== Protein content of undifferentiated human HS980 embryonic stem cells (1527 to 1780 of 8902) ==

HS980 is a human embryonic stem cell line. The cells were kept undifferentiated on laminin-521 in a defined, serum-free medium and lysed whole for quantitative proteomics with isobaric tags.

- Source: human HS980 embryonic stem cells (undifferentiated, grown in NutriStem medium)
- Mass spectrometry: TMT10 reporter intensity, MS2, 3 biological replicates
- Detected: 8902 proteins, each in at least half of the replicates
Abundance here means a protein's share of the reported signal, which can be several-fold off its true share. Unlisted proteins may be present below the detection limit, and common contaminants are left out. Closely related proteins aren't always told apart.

PACSIN3 (Protein kinase C and casein kinase substrate in neurons protein 3): 180 ppm; PSMB5 (Proteasome subunit beta type-5): 180 ppm; NAA50 (N-alpha-acetyltransferase 50): 180 ppm; PAPSS1 (Bifunctional 3'-phosphoadenosine 5'-phosphosulfate synthase 1): 180 ppm; DYNC1I2 (Cytoplasmic dynein 1 intermediate chain 2): 180 ppm; WDR70 (WD repeat-containing protein 70): 180 ppm; DOCK9: 180 ppm; AIF1L (Allograft inflammatory factor 1-like): 180 ppm; DNAJC2 (DnaJ homolog subfamily C member 2): 180 ppm; PMPCB (Mitochondrial-processing peptidase subunit beta): 180 ppm; GOT1 (Aspartate aminotransferase, cytoplasmic): 180 ppm; RAB7A (Ras-related protein Rab-7a): 180 ppm; FLOT1 (Flotillin-1): 180 ppm; PARD3 (Partitioning defective 3 homolog): 180 ppm; PSMB2 (Proteasome subunit beta type-2): 180 ppm; RAD21 (Double-strand-break repair protein rad21 homolog): 170 ppm; NUP88 (Nuclear pore complex protein Nup88): 170 ppm; USP24 (Ubiquitin carboxyl-terminal hydrolase 24): 170 ppm; CDC23 (Cell division cycle protein 23 homolog): 170 ppm; XRCC1 (DNA repair protein XRCC1): 170 ppm; TUBGCP2 (Gamma-tubulin complex component 2): 170 ppm; SDHB (Succinate dehydrogenase [ubiquinone] iron-sulfur subunit, mitochondrial): 170 ppm; TK1 (Thymidine kinase, cytosolic): 170 ppm; PABPN1 (Polyadenylate-binding protein 2): 170 ppm; NAE1 (NEDD8-activating enzyme E1 regulatory subunit): 170 ppm; BCR (Breakpoint cluster region protein): 170 ppm; WDR36 (WD repeat-containing protein 36): 170 ppm; UBE2N/UBE2NL (Ubiquitin-conjugating enzyme E2 N): 170 ppm; PPIL1 (Peptidyl-prolyl cis-trans isomerase-like 1): 170 ppm.
CSNK2B (Casein kinase II subunit beta): 170 ppm; TXNDC17 (Thioredoxin domain-containing protein 17): 170 ppm; ELOB (Elongin-B): 170 ppm; THOC1 (THO complex subunit 1): 170 ppm; ZC3H7B (Zinc finger CCCH domain-containing protein 7B): 170 ppm; ECD (Protein ecdysoneless homolog): 170 ppm; ASMTL (Probable bifunctional dTTP/UTP pyrophosphatase/methyltransferase protein): 170 ppm; DNAJC11 (DnaJ homolog subfamily C member 11): 170 ppm; THOC3 (THO complex subunit 3): 170 ppm; FAM120A (Constitutive coactivator of PPAR-gamma-like protein 1): 170 ppm; MORC2 (ATPase MORC2): 170 ppm; NACC1 (Nucleus accumbens-associated protein 1): 170 ppm; EP300 (Histone acetyltransferase p300): 170 ppm; NUDT11 (Diphosphoinositol polyphosphate phosphohydrolase 3-beta): 170 ppm; SLC25A1 (Tricarboxylate transport protein, mitochondrial): 170 ppm; SLC1A5 (Neutral amino acid transporter B(0)): 170 ppm; SPEN (Msx2-interacting protein): 170 ppm; ELOC (Elongin-C): 170 ppm; ARHGAP17 (Rho GTPase-activating protein 17): 170 ppm; CNN1 (Calponin-1): 170 ppm; HMGA1 (High mobility group protein HMG-I/HMG-Y): 170 ppm; SPINT1 (Kunitz-type protease inhibitor 1): 170 ppm; MSH3 (DNA mismatch repair protein Msh3): 170 ppm; ALDH2 (Aldehyde dehydrogenase, mitochondrial): 170 ppm; DDX41 (Probable ATP-dependent RNA helicase DDX41): 170 ppm; NOL9 (Polynucleotide 5'-hydroxyl-kinase NOL9): 170 ppm; BEND3 (BEN domain-containing protein 3): 170 ppm; POLE (DNA polymerase epsilon catalytic subunit A): 170 ppm; NDUFA2 (NADH dehydrogenase [ubiquinone] 1 alpha subcomplex subunit 2): 170 ppm.
HERC4 (Probable E3 ubiquitin-protein ligase HERC4): 170 ppm; ILK (Scaffold protein ILK): 170 ppm; UFL1 (E3 UFM1-protein ligase 1): 170 ppm; NUCB2 (Nucleobindin-2): 170 ppm; PC (Pyruvate carboxylase, mitochondrial): 170 ppm; ATXN2 (Ataxin 2): 170 ppm; FBN1 (Fibrillin-1): 170 ppm; ARMCX1 (Armadillo repeat-containing X-linked protein 1): 170 ppm; UBE2I (SUMO-conjugating enzyme UBC9): 170 ppm; PGM2 (Phosphopentomutase): 170 ppm; VPS4B (Vacuolar protein sorting-associated protein 4B): 170 ppm; GLO1 (Lactoylglutathione lyase): 170 ppm; MOV10 (Helicase MOV-10): 170 ppm; CHMP1A (Charged multivesicular body protein 1a): 170 ppm; OGFOD1 (Prolyl 3-hydroxylase OGFOD1): 170 ppm; EIF2B3 (Translation initiation factor eIF2B subunit gamma): 170 ppm; EXOC7 (Exocyst complex component 7): 170 ppm; TARDBP (TAR DNA-binding protein 43): 170 ppm; NIT2 (Omega-amidase NIT2): 170 ppm; DHX37 (Probable ATP-dependent RNA helicase DHX37): 170 ppm; KNOP1 (Lysine-rich nucleolar protein 1): 170 ppm; SEPHS1 (Selenide, water dikinase 1): 170 ppm; SLMAP (Sarcolemmal membrane-associated protein): 170 ppm; H0YHG0 (DnaJ homolog subfamily C member 14): 170 ppm; VIRMA (Protein virilizer homolog): 170 ppm; ARMT1 (Damage-control phosphatase ARMT1): 170 ppm; ANXA11 (Annexin A11): 170 ppm; KRR1 (KRR1 small subunit processome component homolog): 170 ppm; CIAPIN1 (Anamorsin): 170 ppm.
WNK3 (Serine/threonine-protein kinase WNK3): 170 ppm; C1QBP (Complement component 1 Q subcomponent-binding protein, mitochondrial): 170 ppm; PALLD (Palladin): 170 ppm; EXOC8 (Exocyst complex component 8): 170 ppm; FADS2 (Acyl-CoA 6-desaturase): 170 ppm; EMD (Emerin): 170 ppm; SETDB1 (Histone-lysine N-methyltransferase SETDB1): 170 ppm; SLC25A11 (Mitochondrial 2-oxoglutarate/malate carrier protein): 170 ppm; SRSF2 (Serine/arginine-rich splicing factor 2): 170 ppm; ERBIN (Erbin): 170 ppm; HAT1 (Histone acetyltransferase type B catalytic subunit): 170 ppm; SHMT1 (Serine hydroxymethyltransferase, cytosolic): 170 ppm; PDHX (Pyruvate dehydrogenase protein X component, mitochondrial): 170 ppm; SEC23B (Protein transport protein Sec23B): 170 ppm; TBCA (Tubulin-specific chaperone A): 170 ppm; TCF20 (Transcription factor 20): 170 ppm; IDI1 (Isopentenyl-diphosphate Delta-isomerase 1): 170 ppm; GRB2 (Growth factor receptor-bound protein 2): 170 ppm; ARGLU1 (Arginine and glutamate-rich protein 1): 170 ppm; ARPC5 (Actin-related protein 2/3 complex subunit 5): 170 ppm; SMARCD2 (SWI/SNF-related matrix-associated actin-dependent regulator of chromatin subfamily D member 2): 170 ppm; METAP1 (Methionine aminopeptidase 1): 170 ppm; TMF1 (TATA element modulatory factor): 170 ppm; DNAJC9 (DnaJ homolog subfamily C member 9): 170 ppm; FADS1 (Acyl-CoA (8-3)-desaturase): 170 ppm; FAM136A (Protein FAM136A): 170 ppm; STK10 (Serine/threonine-protein kinase 10): 160 ppm; COL18A1 (Collagen alpha-1(XVIII) chain): 160 ppm; RAB11B (Ras-related protein Rab-11B): 160 ppm.
NAV1 (Neuron navigator 1): 160 ppm; SRM (Spermidine synthase): 160 ppm; CDV3 (Protein CDV3 homolog): 160 ppm; SORL1 (Sortilin-related receptor): 160 ppm; CFDP1 (Craniofacial development protein 1): 160 ppm; SCYL2 (SCY1-like protein 2): 160 ppm; RNPEP (Aminopeptidase B): 160 ppm; IPO4 (Importin-4): 160 ppm; SEC24D (Protein transport protein Sec24D): 160 ppm; NT5DC2 (5'-nucleotidase domain-containing protein 2): 160 ppm; ADNP (Activity-dependent neuroprotector homeobox protein): 160 ppm; GAPVD1 (GTPase-activating protein and VPS9 domain-containing protein 1): 160 ppm; WDR5 (WD repeat-containing protein 5): 160 ppm; YWHAB (14-3-3 protein beta/alpha): 160 ppm; ISYNA1 (Inositol-3-phosphate synthase 1): 160 ppm; PPIF (Peptidyl-prolyl cis-trans isomerase F, mitochondrial): 160 ppm; GMDS (GDP-mannose 4,6 dehydratase): 160 ppm; NCBP1 (Nuclear cap-binding protein subunit 1): 160 ppm; AIMP2 (Aminoacyl tRNA synthase complex-interacting multifunctional protein 2): 160 ppm; STXBP2 (Syntaxin-binding protein 2): 160 ppm; PTBP2 (Polypyrimidine tract-binding protein 2): 160 ppm; UBFD1 (Ubiquitin domain-containing protein UBFD1): 160 ppm; PELP1 (Proline-, glutamic acid- and leucine-rich protein 1): 160 ppm; SLC4A1AP (Kanadaptin): 160 ppm; LMAN2 (Vesicular integral-membrane protein VIP36): 160 ppm; CHERP (Calcium homeostasis endoplasmic reticulum protein): 160 ppm; EIF3K (Eukaryotic translation initiation factor 3 subunit K): 160 ppm; CDH3 (Cadherin-3): 160 ppm; LCP1 (Plastin-2): 160 ppm.
U2AF1 (Splicing factor U2AF 35 kDa subunit): 160 ppm; WDR18 (WD repeat-containing protein 18): 160 ppm; RCC1 (Regulator of chromosome condensation): 160 ppm; DRG2 (Developmentally-regulated GTP-binding protein 2): 160 ppm; COL6A2 (Collagen alpha-2(VI) chain): 160 ppm; GNL3L (Guanine nucleotide-binding protein-like 3-like protein): 160 ppm; OXSR1 (Serine/threonine-protein kinase OSR1): 160 ppm; RBM6 (RNA-binding protein 6): 160 ppm; PDCL3 (Phosducin-like protein 3): 160 ppm; STAT3 (Signal transducer and activator of transcription 3): 160 ppm; MESD (LRP chaperone MESD): 160 ppm; USP39 (Ubiquitin carboxyl-terminal hydrolase 39): 160 ppm; RNF114 (E3 ubiquitin-protein ligase RNF114): 160 ppm; HSPA14 (Heat shock 70 kDa protein 14): 160 ppm; MRPL11 (Large ribosomal subunit protein uL11m): 160 ppm; GLS (Glutaminase kidney isoform, mitochondrial): 160 ppm; RABEP1 (Rab GTPase-binding effector protein 1): 160 ppm; CCNA2 (Cyclin-A2): 160 ppm; ATF7IP (Activating transcription factor 7-interacting protein 1): 160 ppm; PPIH (Peptidyl-prolyl cis-trans isomerase H): 160 ppm; DYNC2H1 (Cytoplasmic dynein 2 heavy chain 1): 160 ppm; VIL1 (Villin-1): 160 ppm; SYNRG (Synergin gamma): 160 ppm; MCCC2 (Methylcrotonoyl-CoA carboxylase beta chain, mitochondrial): 160 ppm; SMARCD1 (SWI/SNF-related matrix-associated actin-dependent regulator of chromatin subfamily D member 1): 160 ppm; RAB18 (Ras-related protein Rab-18): 160 ppm; TMED10 (Transmembrane emp24 domain-containing protein 10): 160 ppm; MRPL19 (Large ribosomal subunit protein bL19m): 160 ppm; NIBAN2 (Protein Niban 2): 160 ppm.
IST1 (IST1 homolog): 160 ppm; FLOT2 (Flotillin-2): 160 ppm; SPECC1 (Cytospin-B): 160 ppm; FTH1 (Ferritin heavy chain): 160 ppm; DTYMK (Thymidylate kinase): 160 ppm; NOC3L (Nucleolar complex protein 3 homolog): 160 ppm; DIP2B (Disco-interacting protein 2 homolog B): 160 ppm; SMAD4 (Mothers against decapentaplegic homolog 4): 160 ppm; MAGOH (Protein mago nashi homolog): 160 ppm; ANPEP (Aminopeptidase N): 160 ppm; ILKAP (Integrin-linked kinase-associated serine/threonine phosphatase 2C): 160 ppm; LLGL1 (Lethal(2) giant larvae protein homolog 1): 160 ppm; PPP2CA (Serine/threonine-protein phosphatase 2A catalytic subunit alpha isoform): 160 ppm; GOLGA2 (Golgin subfamily A member 2): 160 ppm; MORF4L2 (Mortality factor 4-like protein 2): 160 ppm; TBCB (Tubulin-folding cofactor B): 160 ppm; ATP5PD (ATP synthase peripheral stalk subunit d, mitochondrial): 160 ppm; ENO2 (Gamma-enolase): 160 ppm; CHMP4B (Charged multivesicular body protein 4b): 160 ppm; RAE1 (mRNA export factor RAE1): 160 ppm; USP8 (Ubiquitin carboxyl-terminal hydrolase 8): 160 ppm; SRSF11 (Serine/arginine-rich splicing factor 11): 160 ppm; TRIP10 (Cdc42-interacting protein 4): 160 ppm; ANP32A (Acidic leucine-rich nuclear phosphoprotein 32 family member A): 160 ppm; CBX2 (Chromobox protein homolog 2): 160 ppm; PDCD10 (Programmed cell death protein 10): 160 ppm; SLC16A1 (Monocarboxylate transporter 1): 160 ppm; CHD7 (Chromodomain-helicase-DNA-binding protein 7): 160 ppm; ATP11C (Phospholipid-transporting ATPase IG): 160 ppm.
SNAP23 (Synaptosomal-associated protein 23): 160 ppm; NNT (NAD(P) transhydrogenase, mitochondrial): 160 ppm; GGCT (Gamma-glutamylcyclotransferase): 160 ppm; GTF2F1 (General transcription factor IIF subunit 1): 160 ppm; FAT1 (Protocadherin Fat 1): 160 ppm; ARID3A (AT-rich interactive domain-containing protein 3A): 160 ppm; RPL36AL (Ribosomal protein eL42-like): 160 ppm; HMGN1 (Non-histone chromosomal protein HMG-14): 160 ppm; NUCKS1 (Nuclear ubiquitous casein and cyclin-dependent kinase substrate 1): 160 ppm; ITGB5 (Integrin beta-5): 160 ppm; OTUB1 (Ubiquitin thioesterase OTUB1): 160 ppm; CTTNBP2NL (CTTNBP2 N-terminal-like protein): 160 ppm; FAR1 (Fatty acyl-CoA reductase 1): 160 ppm; ZCCHC8 (Zinc finger CCHC domain-containing protein 8): 160 ppm; RAB13 (Ras-related protein Rab-13): 160 ppm; SCAF8 (SR-related and CTD-associated factor 8): 160 ppm; CRNKL1 (Crooked neck-like protein 1): 160 ppm; DIAPH3 (Protein diaphanous homolog 3): 160 ppm; RCN1 (Reticulocalbin-1): 160 ppm; DAP3 (Small ribosomal subunit protein mS29): 160 ppm; POLR1B (DNA-directed RNA polymerase I subunit RPA2): 160 ppm; NARS2 (Asparaginyl-tRNA synthetase): 160 ppm; STOML2 (Stomatin-like protein 2, mitochondrial): 150 ppm; PCYOX1 (Prenylcysteine oxidase 1): 150 ppm; PMS1 (PMS1 protein homolog 1): 150 ppm; SRFBP1 (Serum response factor-binding protein 1): 150 ppm; ZRANB2 (Zinc finger Ran-binding domain-containing protein 2): 150 ppm; EXOC4 (Exocyst complex component 4): 150 ppm; OSBPL10 (Oxysterol-binding protein-related protein 10): 150 ppm.
TRAPPC8 (Trafficking protein particle complex subunit 8): 150 ppm; MPRIP (Myosin phosphatase Rho-interacting protein): 150 ppm; ATP2B1 (Plasma membrane calcium-transporting ATPase 1): 150 ppm; SMU1 (WD40 repeat-containing protein SMU1): 150 ppm; LARS2 (Leucine--tRNA ligase, mitochondrial): 150 ppm; ALDH3A2 (Aldehyde dehydrogenase family 3 member A2): 150 ppm; CDC27 (Cell division cycle protein 27 homolog): 150 ppm; QSER1 (Glutamine and serine-rich protein 1): 150 ppm; HTT (Huntingtin): 150 ppm; APPL1 (DCC-interacting protein 13-alpha): 150 ppm; DNAJC3 (DnaJ homolog subfamily C member 3): 150 ppm; CPSF7 (Cleavage and polyadenylation specificity factor subunit 7): 150 ppm; HMGN5 (High mobility group nucleosome-binding domain-containing protein 5): 150 ppm; CMTR1 (Cap-specific mRNA (nucleoside-2'-O-)-methyltransferase 1): 150 ppm; PKN2 (Serine/threonine-protein kinase N2): 150 ppm; TES (Testin): 150 ppm; OSBPL8 (Oxysterol-binding protein-related protein 8): 150 ppm; CLIP2 (CAP-Gly domain-containing linker protein 2): 150 ppm; RDH11 (Retinol dehydrogenase 11): 150 ppm; FAM50A (Protein FAM50A): 150 ppm; PFDN1 (Prefoldin subunit 1): 150 ppm; FAM98A (Protein FAM98A): 150 ppm.